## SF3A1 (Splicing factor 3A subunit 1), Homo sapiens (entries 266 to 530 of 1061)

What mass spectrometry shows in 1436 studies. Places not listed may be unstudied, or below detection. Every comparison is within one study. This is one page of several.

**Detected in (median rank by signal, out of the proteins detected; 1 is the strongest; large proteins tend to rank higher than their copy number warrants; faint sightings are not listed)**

bone marrow mesenchymal stem cells; #550 of 5500 (2 studies, 480 to 630)
CD34+ bone marrow cells; #480 of 4100 (1 study)
HCT-15 cells; #570 of 5900 (2 studies, 280 to 870)
A375 cells; #560 of 5600 (16 studies, middle half 460 to 730)
Huh1 cells; #580 of 5900 (2 studies, 270 to 890)
tumor pericytes; #560 of 5600 (1 study)
VCaP cells; #600 of 6300 (2 studies, 360 to 840)
Burkitt lymphoma tumor; #530 of 4900 (1 study)
MDA-MB-231-LM2 cells; #570 of 5600 (1 study)
RD cells; #670 of 7700 (2 studies, 410 to 930)
HFF-1 cells (Homo sapiens with Human betaherpesvirus 5); #540 of 5100 (1 study)
HepAD38 cells; #500 of 4400 (1 study)
proximal tubular epithelial cells; #610 of 6400 (1 study)
Ramos cells; #510 of 4500 (5 studies, 390 to 1200)
LM3 cells; #560 of 5300 (1 study)
BT-549 cells; #590 of 5900 (4 studies, 190 to 1100)
OECM-1 cells; #630 of 6700 (1 study)
renal proximal tubular epithelial cells; #670 of 7500 (1 study)
valve interstitial cells; #670 of 7600 (1 study)
cerebral organoids; #570 of 5400 (9 studies, middle half 510 to 760)
iPSC-derived myoblasts; #590 of 5700 (1 study)
A-498 cells; #570 of 5300 (2 studies, 450 to 680)
LNCaP cells; #550 of 5000 (8 studies, middle half 400 to 900)
renal proximal tubular epithelial cells (Homo sapiens with BK polyomavirus); #680 of 7500 (1 study)
iPSC-derived astrocytes (Homo sapiens with JC polyomavirus); #680 of 7600 (1 study)
MM6 cells; #600 of 5900 (1 study)
A549 cells (Homo sapiens with Influenza B virus); #580 of 5300 (1 study)
SW480 cells; #640 of 6500 (9 studies, middle half 550 to 850)
MV4-11 cells; #630 of 6300 (6 studies, 220 to 980)
pluripotent stem cells; #600 of 5600 (1 study)
DLD-1 cells; #490 of 3800 (9 studies, middle half 470 to 790)
RPMI-8226 cells; #560 of 4900 (3 studies, 350 to 800)
DKFZ-BT40 cells; #610 of 5600 (1 study)
hTERT RPE-1 cells; #680 of 7100 (3 studies, 590 to 980)
THP-1 cells; #540 of 4400 (20 studies, middle half 380 to 820)
2102Ep cells; #460 of 3200 (1 study)
midbrain organoids; #530 of 4400 (2 studies, 440 to 630)
luminal progenitor cells; #620 of 5800 (1 study)
H9 embryonic stem cells; #550 of 4600 (1 study)
KM12SM cells; #660 of 6700 (1 study)
Mast97 cells; #760 of 8700 (1 study)
MAST109 cells; #760 of 8700 (1 study)
NCI-H23 cells; #600 of 5400 (2 studies, 440 to 770)
LNCaP AI cells; #670 of 6700 (1 study)
WM-266-4 cells; #410 of 2500 (1 study)
SUP-T1 cells; #430 of 2700 (2 studies, 360 to 500)
HMy2.C1R cells; #720 of 7700 (1 study)
DAOY cells; #640 of 5900 (2 studies, 550 to 730)
cortical organoids; #580 of 4800 (5 studies, 360 to 670)
kidney organoids; #520 of 3800 (2 studies, 330 to 700)
bladder cancer cell lines; #580 of 4900 (1 study)
glioma stem cells; #700 of 7000 (3 studies, 450 to 1200)
imBMEP-A cells; #500 of 3500 (1 study)
MRC-5 cells (Homo sapiens with Simian adenovirus Y25 with Severe acute respiratory syndrome coronavirus 2); #640 of 5900 (1 study)
LN-229 cells; #370 of 2000 (2 studies, 260 to 480)
K562 cells; #650 of 5900 (23 studies, middle half 480 to 780)
MNT-1 cells; #640 of 5800 (2 studies, 190 to 1100)
SQ20B cells; #480 of 3200 (1 study)
SCC-25 cells; #480 of 3300 (1 study)
AC16 cells; #690 of 6500 (2 studies, 440 to 930)
BT12 cells; #420 of 2400 (1 study)
ACH-3P cells; #440 of 2600 (1 study)
JSQ-3 cells; #490 of 3300 (1 study)
HPNE cells; #600 of 4900 (1 study)
glioblastoma cells; #690 of 6400 (5 studies, 230 to 2300)
urothelial cells (Homo sapiens with BK polyomavirus); #750 of 7500 (1 study)
mobilized peripheral blood CD34+ cells; #800 of 8300 (1 study)
JHOC-5 cells; #720 of 6900 (2 studies, 480 to 970)
ChiPS4 cells; #540 of 3900 (1 study)
LUHMES cells; #600 of 4700 (2 studies, 440 to 770)
pancreatic stellate cells; #570 of 4200 (1 study)
glioblastoma stem cells; #480 of 2900 (2 studies, 450 to 510)
22Rv1 cells; #630 of 5100 (9 studies, middle half 380 to 770)
neural stem cells; #810 of 8400 (2 studies, 730 to 900)
Huh-7 Lunet cells; #460 of 2700 (1 study)
T cells; #550 of 3700 (7 studies, 400 to 730)
A549 cells; #700 of 6200 (31 studies, middle half 500 to 1100)
KCNR cells; #840 of 8700 (1 study)
osteoblasts; #760 of 7100 (1 study)
HepG2 cells; #690 of 5800 (21 studies, middle half 470 to 870)
SCC61 cells; #520 of 3300 (1 study)
WPMY-1 cells; #500 of 3100 (1 study)
BPH1 cells; #360 of 1600 (1 study)
trophectoderm-like cells; #850 of 8600 (1 study)
pancreatic duct-like organoids; #650 of 5200 (2 studies, 610 to 700)
BT-474 cells; #700 of 5800 (4 studies, 180 to 1000)
MIA PaCa-2 cells; #650 of 5100 (13 studies, middle half 440 to 810)
urothelial cells; #790 of 7500 (1 study)
IMR-32 cells; #520 of 3200 (1 study)
PC-3 and PC-3M cells; #470 of 2600 (1 study)
A549 cells (Homo sapiens with Severe acute respiratory syndrome coronavirus 2); #590 of 4100 (4 studies, 370 to 940)
leukemic stem/progenitor cells; #820 of 7800 (1 study)
cancer-associated fibroblasts; #760 of 6700 (2 studies, 690 to 830)
A2780 cells; #720 of 6100 (4 studies, 220 to 1000)
naive B cells; #530 of 3300 (2 studies, 430 to 630)
MM.1S cells; #700 of 5600 (8 studies, middle half 430 to 1100)
pancreatic neuroendocrine neoplasm; #780 of 7000 (1 study)
colorectal cancer organoids; #730 of 6200 (3 studies, 180 to 1500)
internal thoracic artery endothelial cells; #510 of 3000 (1 study)
MCF-7 cells; #600 of 4200 (36 studies, middle half 440 to 820)
SU-DIPGXIII cells; #480 of 2600 (1 study)
THP-1 macrophages; #650 of 4800 (9 studies, middle half 510 to 780)
RPTEC/TERT1 cells; #550 of 3300 (2 studies, 420 to 670)
DKFZ-BT66 cells; #720 of 5700 (1 study)
HPAF-II cells; #590 of 3800 (2 studies, 580 to 590)
HEL cells; #700 of 5500 (1 study)
Panc-1 cells; #690 of 5300 (9 studies, middle half 540 to 890)
kidney tubular epithelial cells; #910 of 9200 (1 study)
ventricular zone; #480 of 2600 (1 study)
ovarian tumor; #820 of 7300 (3 studies, 560 to 1300)
MDA-MB-436 cells; #390 of 1600 (1 study)
SK-MEL-147 cells; #860 of 8000 (1 study)
low-grade serous ovarian carcinoma cell lines; #710 of 5500 (1 study)
skin tumor; #780 of 6500 (1 study)
HBEC3-KT cells; #660 of 4600 (1 study)
HGEK-16 gingival keratinocytes; #540 of 3100 (1 study)
CD8+ CAR-T cells; #770 of 6400 (1 study)
MFM223 and MDA-MB-231 cells; #810 of 6900 (1 study)
RD cells (Homo sapiens with Enterovirus A71); #500 of 2600 (1 study)
enteroids; #780 of 6300 (1 study)
lung airway cells; #380 of 1500 (1 study)
OVCAR-8 cells; #760 of 6000 (3 studies, 310 to 930)
SK-BR-3 cells; #730 of 5600 (3 studies, 730 to 1100)
THP-1 cells (Homo sapiens with Mycobacterium marinum); #540 of 3100 (1 study)
EBC-1 cells; #690 of 5000 (2 studies, 590 to 790)
bone marrow plasma cells; #690 of 4900 (2 studies, 360 to 1000)
B cells; #530 of 2900 (3 studies, 310 to 680)
MRC-5 cells; #680 of 4700 (2 studies, 630 to 740)
HEK293T cells (Homo sapiens with Human immunodeficiency virus 1); #280 of 800 (1 study)
iPSC-derived cardioids; #680 of 4600 (1 study)
low-density neutrophils; #570 of 3200 (1 study)
PC-3 cells; #770 of 5800 (10 studies, middle half 550 to 1100)
T24 cells; #660 of 4400 (4 studies, 250 to 1100)
AsPC-1 cells; #640 of 4000 (3 studies, 390 to 650)
OKF6/TERT1 cells; #650 of 4100 (1 study)
A375R cells; #770 of 5600 (1 study)
H1688 cells; #480 of 2200 (1 study)
CuFi-5 cells; #620 of 3700 (1 study)
U251 cells; #760 of 5400 (3 studies, 640 to 810)
A431 cells; #810 of 6200 (4 studies, 380 to 1000)
BxPC-3 cells; #600 of 3300 (3 studies, 590 to 600)
NCH82 cells; #520 of 2600 (1 study)
MDA-MB-231 cells; #670 of 4100 (40 studies, middle half 450 to 900)
SK-OV-3 cells; #650 of 3900 (5 studies, 230 to 1400)
ACHN cells; #610 of 3400 (1 study)
pancreatic cancer cells; #820 of 6300 (3 studies, 310 to 1100)
cartilage chondrocytes; #580 of 3100 (1 study)
craniopharyngioma; #620 of 3600 (1 study)
induced neurons; #800 of 5900 (5 studies, 280 to 980)
CHLA-266 cells; #540 of 2700 (1 study)
LS174T cells; #720 of 4700 (2 studies, 460 to 970)
KM12C cells; #860 of 6800 (1 study)
H1299 cells; #900 of 7300 (3 studies, 720 to 2300)
H460 cells; #730 of 4800 (2 studies, 480 to 980)
NCI-H838 cells; #590 of 3100 (1 study)
astrocytes; #670 of 4000 (3 studies, 460 to 1400)
RCC4 cells; #840 of 6300 (1 study)
epidermal keratinocytes; #620 of 3400 (2 studies, 440 to 790)
A1847 cells; #700 of 4400 (1 study)
NCI-H1975 cells; #790 of 5500 (2 studies, 580 to 1000)
N/TERT keratinocytes; #730 of 4700 (1 study)
MEG-01 cells; #910 of 7300 (2 studies, 780 to 1000)
diffuse intrinsic pontine glioma cells; #550 of 2600 (1 study)
HGEK-16 gingival keratinocytes (Homo sapiens with Aggregatibacter aphrophilus); #620 of 3300 (1 study)
RMG-1 cells; #540 of 2500 (1 study)
bile duct; #740 of 4600 (1 study)
MO3.13 cells; #450 of 1700 (3 studies, 360 to 580)
dental pulp stem cells; #720 of 4400 (1 study)
hCMEC/D3 cells; #810 of 5500 (2 studies, 630 to 980)
MelJuSo cells; #780 of 5000 (2 studies, 340 to 1200)
Huh7 xenograft tumor (Homo sapiens with Mus musculus); #720 of 4400 (1 study)
melanoma tumor; #570 of 2700 (1 study)
AMO-1 cells; #690 of 3900 (2 studies, 540 to 840)
pancreatic stroma; #800 of 5300 (1 study)
NCI-H660 cells; #1100 of 9500 (1 study)
HGEK-16 gingival keratinocytes (Homo sapiens with Aggregatibacter aphrophilus with Aggregatibacter actinomycetemcomitans); #640 of 3300 (1 study)
iPSC-derived cardiomyocyte differentiation culture; #730 of 4400 (1 study)
dermal lymphatic endothelial cells; #750 of 4600 (1 study)
ARPE-19 cells; #890 of 6600 (2 studies, 420 to 1400)
U-87 MG cells; #800 of 5200 (4 studies, 450 to 1400)
cortical plate; #560 of 2600 (1 study)
H4 neuroglioma cells; #660 of 3500 (1 study)
BT-20 cells; #870 of 6000 (2 studies, 350 to 1400)
brain microvascular endothelial cells; #780 of 4900 (5 studies, 600 to 1100)
UPMM3 cells; #640 of 3200 (1 study)
skin-derived mast cells; #720 of 4100 (1 study)
BLM cells; #990 of 7700 (1 study)
BE(2)-C cells; #840 of 5400 (2 studies, 620 to 1000)
epidermis; #560 of 2400 (2 studies, 550 to 570)
OCI cells; #610 of 2900 (1 study)
HGEK-16 gingival keratinocytes (Homo sapiens with Aggregatibacter actinomycetemcomitans); #660 of 3300 (1 study)
hTERT-BJ-5ta fibroblasts; #550 of 2300 (1 study)
testis; #710 of 3900 (2 studies, 150 to 1300)
MOLM-13 cells; #800 of 4800 (4 studies, 480 to 960)
EGI-1 cells; #880 of 5800 (1 study)
nasal mucosa; #730 of 4000 (1 study)
liver spheroids; #890 of 5900 (1 study)
HaCaT cells; #590 of 2500 (9 studies, middle half 490 to 720)
trophoblast stem cells; #850 of 5200 (2 studies, 590 to 1100)
SNU-387 cells; #930 of 6300 (2 studies, 890 to 980)
HT-29 cells; #1000 of 7100 (6 studies, 500 to 1300)
Ishikawa cells; #860 of 5400 (2 studies, 510 to 1200)
ECRF24 cells; #680 of 3300 (1 study)
colon organoids; #680 of 3300 (3 studies, 630 to 750)
CD8+ T cells; #610 of 2600 (3 studies, 360 to 830)
H1975 cells; #650 of 3000 (1 study)
SUIT-2 cells; #570 of 2300 (2 studies, 490 to 650)
cytotrophoblast progenitor cells; #640 of 2900 (1 study)
cardiac organoids; #860 of 5200 (2 studies, 740 to 990)
honeycomb cyst airway; #710 of 3500 (1 study)
143B cells; #810 of 4500 (1 study)
T47D cells; #790 of 4300 (8 studies, middle half 760 to 930)
HEK293T cells (Homo sapiens with Severe acute respiratory syndrome coronavirus 2); #880 of 5200 (1 study)
kidney tubulointerstitium; #1000 of 6800 (1 study)
monocytes; #650 of 2900 (4 studies, 380 to 1200)
breast tumor; #730 of 3700 (8 studies, middle half 700 to 850)
lung tumor; #840 of 4700 (5 studies, 700 to 1500)
NCI-H2030 cells; #910 of 5600 (2 studies, 690 to 1100)
patient-derived glioblastoma cells; #780 of 4100 (1 study)
SCaBER cells; #900 of 5400 (1 study)
HK-2 cells; #830 of 4600 (2 studies, 730 to 940)
frontal lobe; #670 of 3000 (1 study)
HFFF-TERT fibroblasts (Homo sapiens with human cytomegalovirus); #940 of 5800 (1 study)
UPMD2 cells; #690 of 3200 (1 study)
trophectoderm stem cells; #680 of 3000 (1 study)
breast; #800 of 4200 (4 studies, 660 to 1200)
iPSC-derived neurons; #1000 of 6800 (6 studies, 520 to 1500)
ovarian carcinoma; #830 of 4400 (1 study)
nasal epithelium ALI culture; #820 of 4300 (1 study)
Caki-1 cells; #660 of 2800 (2 studies, 610 to 710)
cholangiocytes; #1100 of 7500 (1 study)
RPE1 cells; #700 of 3000 (5 studies, 540 to 710)
HPDE cells; #630 of 2500 (1 study)
brainstem organoids; #690 of 3000 (1 study)
LPS141 cells; #1000 of 6600 (1 study)
HPAC cells; #620 of 2400 (3 studies, 460 to 700)
H1944 cells; #650 of 2700 (1 study)
Caki-2 cells; #580 of 2100 (2 studies, 560 to 590)
Caco-2 cells; #880 of 4900 (6 studies, 380 to 1600)
metastatic pancreatic ductal adenocarcinoma tumor; #1100 of 7000 (1 study)
QBI-293 cells; #1100 of 7000 (1 study)
NCI-H1650 cells; #740 of 3300 (1 study)
lung microvascular endothelial cells; #870 of 4600 (1 study)
bone marrow; #790 of 3800 (2 studies, 740 to 850)
umbilical vein endothelial cells; #940 of 5400 (5 studies, 620 to 1200)
iPSC-derived midbrain progenitor cells; #1100 of 6700 (1 study)
RT-112 cells; #660 of 2600 (2 studies, 310 to 1000)
amniotic fluid cells; #680 of 2700 (1 study)
bone marrow stromal stem cells; #790 of 3700 (1 study)
SW1463 cells; #1200 of 8600 (1 study)
vertebra; #990 of 5700 (1 study)
MCF10A cells; #880 of 4500 (10 studies, middle half 780 to 1000)
Capan-2 cells; #640 of 2400 (3 studies, 610 to 790)
neuroepithelial stem cells; #750 of 3200 (1 study)
iPSC-derived endothelial cells; #1100 of 6700 (1 study)
iPSC-derived cardiomyocytes; #900 of 4600 (8 studies, middle half 590 to 1000)
nasal epithelium ALI culture (Homo sapiens with Severe acute respiratory syndrome coronavirus 2); #870 of 4300 (1 study)
hepatocyte-like cells; #760 of 3300 (1 study)
low-grade serous ovarian cancer cells; #770 of 3400 (1 study)
AML blasts; #1000 of 5800 (2 studies, 480 to 1600)
OE33 cells; #910 of 4600 (2 studies, 900 to 920)
NCI-H292 cells; #600 of 2000 (1 study)
H1792 cells; #720 of 2900 (1 study)
92-1 cells; #730 of 2900 (1 study)
endothelial colony forming cells; #1200 of 8300 (1 study)